**KNG1 – Kininogen 1 in Oryctolagus cuniculus**

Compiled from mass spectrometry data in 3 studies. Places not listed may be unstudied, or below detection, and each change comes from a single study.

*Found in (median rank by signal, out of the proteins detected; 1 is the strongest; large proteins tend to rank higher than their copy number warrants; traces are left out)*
  heart left ventricle [no. 350 of 4300 (1 study)]
  liver [no. 750 of 1100 (1 study)]

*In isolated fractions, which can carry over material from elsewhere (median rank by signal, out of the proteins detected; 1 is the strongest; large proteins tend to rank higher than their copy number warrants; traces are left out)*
  blood serum, depleted of abundant proteins [no. 20 of 310 (1 study)]
  blood serum, depleted of abundant proteins (Oryctolagus cuniculus with Schistosoma japonicum) [no. 23 of 280 (1 study)]